## Prolylleucine

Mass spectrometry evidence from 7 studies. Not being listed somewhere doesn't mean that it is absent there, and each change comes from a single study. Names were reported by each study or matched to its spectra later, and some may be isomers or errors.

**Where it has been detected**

  blood serum (Mus musculus) | 3 studies
  blood plasma (Homo sapiens) | 1 study
  tumor-infiltrating neutrophils (Mus musculus) | 1 study
  embryonic liver (Mus musculus) | 1 study
  embryonic cerebrospinal fluid (Mus musculus) | 1 study
  blood plasma (Mus musculus) | 1 study
  heart (Mus musculus) | 1 study
  kidney (Mus musculus) | 1 study
  liver (Mus musculus) | 1 study
  spleen (Mus musculus) | 1 study
  white adipose tissue (Mus musculus) | 1 study
  blood serum (Rattus norvegicus) | 1 study